== Protein content of normal human seminal vesicle tissue collected at autopsy [1-365 of 1826] ==

Histologically normal seminal vesicle taken at autopsy was pooled, digested with trypsin and profiled by label-free LC-MS/MS. The seminal vesicles are muscular glands that secrete much of the seminal fluid, including the semenogelins that form the semen coagulum.

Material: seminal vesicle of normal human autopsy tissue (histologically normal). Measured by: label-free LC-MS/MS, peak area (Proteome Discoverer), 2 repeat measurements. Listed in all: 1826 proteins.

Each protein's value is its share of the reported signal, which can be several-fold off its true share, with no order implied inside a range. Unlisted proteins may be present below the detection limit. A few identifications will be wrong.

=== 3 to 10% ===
ACTA2, Actin, aortic smooth muscle
ACTB, Actin, cytoplasmic 1
ALB, Albumin
HBB, Hemoglobin subunit beta
POTEF, POTE ankyrin domain family member F

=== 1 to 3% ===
ACTBL2, Beta-actin-like protein 2
CSRP1, Cysteine and glycine-rich protein 1
DES, Desmin
HBA1, Hemoglobin subunit alpha
HBD, Hemoglobin subunit delta
IGHG1, Immunoglobulin heavy constant gamma 1
POTEI, POTE ankyrin domain family member I
POTEJ, POTE ankyrin domain family member J
SEMG1, Semenogelin-1
SEMG2, Semenogelin-2
TAGLN, Transgelin
TF, Serotransferrin
TPM1, Tropomyosin alpha-1 chain
TPM2, Tropomyosin beta chain
TPM3, Tropomyosin alpha-3 chain
TPM4, Tropomyosin alpha-4 chain

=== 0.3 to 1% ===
APOA1, Apolipoprotein A-I
CKB, Creatine kinase B-type
CLU, Clusterin
CNN1, Calponin-1
FLNA, Filamin-A
GAPDH, Glyceraldehyde-3-phosphate dehydrogenase
GSTP1, Glutathione S-transferase P
H2AC20, Histone H2A type 2-C
H2AC6, Histone H2A type 1-C
H2BC1, Histone H2B type 1-A
H2BC12, Histone H2B type 1-K
H2BC26, Histone H2B type 3-B
H4C1, Histone H4
HPX, Hemopexin
IGHG3, Immunoglobulin heavy constant gamma 3
IGHG4, Immunoglobulin heavy constant gamma 4
IGKC, Immunoglobulin kappa constant
MYL6, Myosin light polypeptide 6
MYL6B, Myosin light chain 6B
PFN1, Profilin-1
PIP, Prolactin-inducible protein
SERPINA1, Alpha-1-antitrypsin
VIM, Vimentin

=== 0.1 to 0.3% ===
A2M, Alpha-2-macroglobulin
ACTN1, Alpha-actinin-1
AHSG, Alpha-2-HS-glycoprotein
ALDH1A1, Aldehyde dehydrogenase 1A1
APOA2, Apolipoprotein A-II
APOH, Beta-2-glycoprotein 1
CALM2, Calmodulin-2
COL6A1, Collagen alpha-1(VI) chain
COL6A2, Collagen alpha-2(VI) chain
COL6A3, Collagen alpha-3(VI) chain
CTTNBP2, Cortactin-binding protein 2
ENO1, Alpha-enolase
FGB, Fibrinogen beta chain
FGG, Fibrinogen gamma chain
FHL1, Four and a half LIM domains protein 1
FLNB, Filamin-B
FLNC, Filamin-C
H1-3, Histone H1.3
H1-4, Histone H1.4
H2AC21, Histone H2A type 2-B
H2AX, Histone H2AX
H2AZ1, Histone H2A.Z
HSP90AA1, Heat shock protein HSP 90-alpha
HSP90AB1, Heat shock protein HSP 90-beta
HSPA1B, Heat shock 70 kDa protein 1B
HSPA1L, Heat shock 70 kDa protein 1-like
HSPA2, Heat shock-related 70 kDa protein 2
HSPA6, Heat shock 70 kDa protein 6
HSPA8, Heat shock cognate 71 kDa protein
HSPB1, Heat shock protein beta-1
IGHA1, Immunoglobulin heavy constant alpha 1
IGHG2, Immunoglobulin heavy constant gamma 2
INA, Alpha-internexin
KNG1, Kininogen-1
KRT7, Keratin, type II cytoskeletal 7
KRT8, Keratin, type II cytoskeletal 8
LDHA, L-lactate dehydrogenase A chain
LDHB, L-lactate dehydrogenase B chain
LDHC, L-lactate dehydrogenase C chain
LGALS1, Galectin-1
LTF, Lactotransferrin
MDH1, Malate dehydrogenase, cytoplasmic
MYH11, Myosin-11
MYLK, Myosin light chain kinase, smooth muscle
NEFL, Neurofilament light polypeptide
PEBP1, Phosphatidylethanolamine-binding protein 1
PGK1, Phosphoglycerate kinase 1
PKLR, Pyruvate kinase PKLR
PKM, Pyruvate kinase PKM
PPIA, Peptidyl-prolyl cis-trans isomerase A
PRDX1, Peroxiredoxin-1
PRDX2, Peroxiredoxin-2
PRELP, Prolargin
PRPH, Peripherin
S100A6, Protein S100-A6
SELENBP1, Methanethiol oxidase
SLPI, Antileukoproteinase
SOD1, Superoxide dismutase [Cu-Zn]
TLN1, Talin-1
TPI1, Triosephosphate isomerase
TUBA1C, Tubulin alpha-1C chain
TUBA3D, Tubulin alpha-3D chain
VCL, Vinculin
YWHAZ, 14-3-3 protein zeta/delta

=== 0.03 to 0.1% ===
ACTN2, Alpha-actinin-2
ACTN3, Alpha-actinin-3
ACTN4, Alpha-actinin-4
ADH1B, All-trans-retinol dehydrogenase [NAD(+)] ADH1B
ADH1C, Alcohol dehydrogenase 1C
AHNAK, Neuroblast differentiation-associated protein AHNAK
AKR1B1, Aldo-keto reductase family 1 member B1
ALDH2, Aldehyde dehydrogenase, mitochondrial
ALDH8A1, 2-aminomuconic semialdehyde dehydrogenase
ALDOA, Fructose-bisphosphate aldolase A
ALDOC, Fructose-bisphosphate aldolase C
ANXA2, Annexin A2
ANXA5, Annexin A5
ANXA6, Annexin A6
APOA4, Apolipoprotein A-IV
ARHGDIA, Rho GDP-dissociation inhibitor 1
ATP5F1A, ATP synthase F(1) complex subunit alpha, mitochondrial
ATP5F1B, ATP synthase F(1) complex subunit beta, mitochondrial
BGN, Biglycan
BPGM, Bisphosphoglycerate mutase
C3, Complement C3
CA1, Carbonic anhydrase 1
CA2, Carbonic anhydrase 2
CALD1, Caldesmon
CAP1, Adenylyl cyclase-associated protein 1
CAVIN1, Caveolae-associated protein 1
CBR1, Carbonyl reductase [NADPH] 1
CD81, CD81 antigen
CD9, CD9 antigen
CEP131, Centrosomal protein of 131 kDa
CFB, Complement factor B
COL18A1, Collagen alpha-1(XVIII) chain
CP, Ceruloplasmin
CRMP1, Dihydropyrimidinase-related protein 1
CST3, Cystatin-C
DCN, Decorin
DPYSL2, Dihydropyrimidinase-related protein 2
DPYSL3, Dihydropyrimidinase-related protein 3
EEF1A1, Elongation factor 1-alpha 1
EEF1A2, Elongation factor 1-alpha 2
EZR, Ezrin
F2, Prothrombin
FGA, Fibrinogen alpha chain
FN1, Fibronectin
GC, Vitamin D-binding protein
GDI2, Rab GDP dissociation inhibitor beta
GPI, Glucose-6-phosphate isomerase
GSN, Gelsolin
GSTM3, Glutathione S-transferase Mu 3
H1-1, Histone H1.1
H1-6, Histone H1t
H3-3A, Histone H3.3
H3C15, Histone H3.2
HP, Haptoglobin
HPR, Haptoglobin-related protein
HSP90AB3P, Putative heat shock protein HSP 90-beta-3
HSP90B1, Endoplasmin
HSPA5, Endoplasmic reticulum chaperone BiP
IGKV2-28, Immunoglobulin kappa variable 2-28
IGKV2D-30, Immunoglobulin kappa variable 2D-30
IGLC2, Immunoglobulin lambda constant 2
IGLL5, Immunoglobulin lambda-like polypeptide 5
ITGB1, Integrin beta-1
ITIH2, Inter-alpha-trypsin inhibitor heavy chain H2
KRT19, Keratin, type I cytoskeletal 19
KRT5, Keratin, type II cytoskeletal 5
KRT6A, Keratin, type II cytoskeletal 6A
KRT6B, Keratin, type II cytoskeletal 6B
KRT79, Keratin, type II cytoskeletal 79
KRT85, Keratin, type II cuticular Hb5
LMNA, Prelamin-A/C
LPP, Lipoma-preferred partner
LUM, Lumican
MDH2, Malate dehydrogenase, mitochondrial
MIF, Macrophage migration inhibitory factor
MSN, Moesin
MUC6, Mucin-6
MYCBP2, E3 ubiquitin-protein ligase MYCBP2
MYH10, Myosin-10
MYH14, Myosin-14
MYH9, Myosin-9
MYL12A, Myosin regulatory light chain 12A
MYL9, Myosin regulatory light polypeptide 9
NPC2, NPC intracellular cholesterol transporter 2
ORM1, Alpha-1-acid glycoprotein 1
ORM2, Alpha-1-acid glycoprotein 2
PAEP, Glycodelin
PARK7, Parkinson disease protein 7
PDAP1, 28 kDa heat- and acid-stable phosphoprotein
PDIA3, Protein disulfide-isomerase A3
PDLIM7, PDZ and LIM domain protein 7
PGAM1, Phosphoglycerate mutase 1
PGAM2, Phosphoglycerate mutase 2
PGC, Gastricsin
PGK2, Phosphoglycerate kinase 2
PGM5, Phosphoglucomutase-like protein 5
PLEC, Plectin
PPIB, Peptidyl-prolyl cis-trans isomerase B
PRDX4, Peroxiredoxin-4
PRDX5, Peroxiredoxin-5, mitochondrial
PRDX6, Peroxiredoxin-6
PSG1, Pregnancy-specific beta-1-glycoprotein 1
PYGB, Glycogen phosphorylase, brain form
PZP, Pregnancy zone protein
RAB10, Ras-related protein Rab-10
RAB13, Ras-related protein Rab-13
RAB15, Ras-related protein Rab-15
RAB1A, Ras-related protein Rab-1A
RAB1B, Ras-related protein Rab-1B
RAB35, Ras-related protein Rab-35
RAB8A, Ras-related protein Rab-8A
RAB8B, Ras-related protein Rab-8B
RDX, Radixin
RNH1, Ribonuclease inhibitor
S100A11, Protein S100-A11
SERPINA3, Alpha-1-antichymotrypsin
SERPING1, Plasma protease C1 inhibitor
SFN, 14-3-3 protein sigma
SYNM, Synemin
TALDO1, Transaldolase
TLN2, Talin-2
TRAP1, Heat shock protein 75 kDa, mitochondrial
TTLL6, Tubulin polyglutamylase TTLL6
TUBA4A, Tubulin alpha-4A chain
TUBA8, Tubulin alpha-8 chain
TUBB, Tubulin beta chain
TUBB2A, Tubulin beta-2A chain
TUBB2B, Tubulin beta-2B chain
TUBB3, Tubulin beta-3 chain
TUBB4A, Tubulin beta-4A chain
TUBB4B, Tubulin beta-4B chain
TUBB6, Tubulin beta-6 chain
UFM1, Ubiquitin-fold modifier 1
VCP, Transitional endoplasmic reticulum ATPase
VTN, Vitronectin
WDR1, WD repeat-containing protein 1
YWHAB, 14-3-3 protein beta/alpha
YWHAE, 14-3-3 protein epsilon
YWHAG, 14-3-3 protein gamma
YWHAH, 14-3-3 protein eta
YWHAQ, 14-3-3 protein theta

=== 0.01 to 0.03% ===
ACO2, Aconitate hydratase, mitochondrial
ADH1A, Alcohol dehydrogenase 1A
ADH5, Alcohol dehydrogenase class-3
AFM, Afamin
ALDH1A2, Retinal dehydrogenase 2
ALDH1A3, Retinaldehyde dehydrogenase 3
ALDH1B1, Aldehyde dehydrogenase X, mitochondrial
AMBP, Protein AMBP
AOC3, Amine oxidase [copper-containing] 3
APOC3, Apolipoprotein C-III
APOE, Apolipoprotein E
ARPC5, Actin-related protein 2/3 complex subunit 5
AZGP1, Zinc-alpha-2-glycoprotein
B2M, Beta-2-microglobulin
C4A, Complement C4-A
C4B, Complement C4-B
C9, Complement component C9
CALR, Calreticulin
CAPZA1, F-actin-capping protein subunit alpha-1
CAPZA2, F-actin-capping protein subunit alpha-2
CAV1, Caveolin-1
CBR3, Carbonyl reductase [NADPH] 3
CD59, CD59 glycoprotein
CES1, Liver carboxylesterase 1
CFL1, Cofilin-1
CFL2, Cofilin-2
CLIC1, Chloride intracellular channel protein 1
CLTC, Clathrin heavy chain 1
CMA1, Chymase
CNDP2, Cytosolic non-specific dipeptidase
CORO1C, Coronin-1C
CRISP3, Cysteine-rich secretory protein 3
CSTB, Cystatin-B
CTSB, Cathepsin B
CTSD, Cathepsin D
DDAH2, Putative hydrolase DDAH2
DPYS, Dihydropyrimidinase
DSTN, Destrin
EPHX1, Epoxide hydrolase 1
FBN1, Fibrillin-1
FERMT2, Fermitin family homolog 2
GANAB, Neutral alpha-glucosidase AB
GDI1, Rab GDP dissociation inhibitor alpha
GLOD4, Glyoxalase domain-containing protein 4
GLUD1, Glutamate dehydrogenase 1, mitochondrial
GLUD2, Glutamate dehydrogenase 2, mitochondrial
GNG12, Guanine nucleotide-binding protein G(I)/G(S)/G(O) subunit gamma-12
GOT2, Aspartate aminotransferase, mitochondrial
GSTM2, Glutathione S-transferase Mu 2
GSTM5, Glutathione S-transferase Mu 5
HINT1, Adenosine 5'-monophosphoramidase HINT1
HNRNPAB, Heterogeneous nuclear ribonucleoprotein A/B
HNRNPD, Heterogeneous nuclear ribonucleoprotein D0
HNRNPK, Heterogeneous nuclear ribonucleoprotein K
HSPB6, Heat shock protein beta-6
HSPD1, 60 kDa heat shock protein, mitochondrial
IDH1, Isocitrate dehydrogenase [NADP] cytoplasmic
IDH2, Isocitrate dehydrogenase [NADP], mitochondrial
IGHA2, Immunoglobulin heavy constant alpha 2
KLK3, Prostate-specific antigen
KRT14, Keratin, type I cytoskeletal 14
KRT15, Keratin, type I cytoskeletal 15
KRT16, Keratin, type I cytoskeletal 16
KRT17, Keratin, type I cytoskeletal 17
KRT2, Keratin, type II cytoskeletal 2 epidermal
MTAP, S-methyl-5'-thioadenosine phosphorylase
NAXE, NAD(P)H-hydrate epimerase
NME1, Nucleoside diphosphate kinase A
P4HB, Protein disulfide-isomerase
PALLD, Palladin
PARVA, Alpha-parvin
PARVB, Beta-parvin
PCBP1, Poly(rC)-binding protein 1
PCBP3, Poly(rC)-binding protein 3
PGM1, Phosphoglucomutase-1
PLG, Plasminogen
PPP2R1A, Serine/threonine-protein phosphatase 2A 65 kDa regulatory subunit A alpha isoform
PYGM, Glycogen phosphorylase, muscle form
RAB12, Ras-related protein Rab-12
RAB30, Ras-related protein Rab-30
RAB33B, Ras-related protein Rab-33B
RAB37, Ras-related protein Rab-37
RAB39B, Ras-related protein Rab-39B
RAB43, Ras-related protein Rab-43
RAB4A, Ras-related protein Rab-4A
RAB4B, Ras-related protein Rab-4B
RAP1A, Ras-related protein Rap-1A
RAP1B, Ras-related protein Rap-1b
RBP4, Retinol-binding protein 4
RHOG, Rho-related GTP-binding protein RhoG
RHOQ, Rho-related GTP-binding protein RhoQ
RPL11, Large ribosomal subunit protein uL5
RPLP0, Large ribosomal subunit protein uL10
RPLP2, Large ribosomal subunit protein P2
RRAS, Ras-related protein R-Ras
RRAS2, Ras-related protein R-Ras2
RSU1, Ras suppressor protein 1
SEPTIN14, Septin-14
SEPTIN2, Septin-2
SERPINC1, Antithrombin-III
SERPINF1, Pigment epithelium-derived factor
SH3BGRL, Adapter SH3BGRL
SLC25A1, Tricarboxylate transport protein, mitochondrial
SOD3, Extracellular superoxide dismutase [Cu-Zn]
SPTAN1, Spectrin alpha chain, non-erythrocytic 1
ST13, Hsc70-interacting protein
SYPL1, Synaptophysin-like protein 1
TGFB1I1, Transforming growth factor beta-1-induced transcript 1 protein
TGM4, Protein-glutamine gamma-glutamyltransferase 4
TKT, Transketolase
TMSB4X, Thymosin beta-4
TMT1A, Thiol S-methyltransferase TMT1A
TNS1, Tensin-1
TXN, Thioredoxin
UBA1, Ubiquitin-like modifier-activating enzyme 1
UCHL1, Ubiquitin carboxyl-terminal hydrolase isozyme L1

Semenogelin-1 and -2, the main secretory products of the gland, rank high alongside smooth-muscle proteins such as desmin, transgelin, calponin-1 and tropomyosins from its muscular wall. Neurofilament proteins likely come from the nerves supplying the gland. Blood and plasma proteins are abundant, as in other autopsy tissues.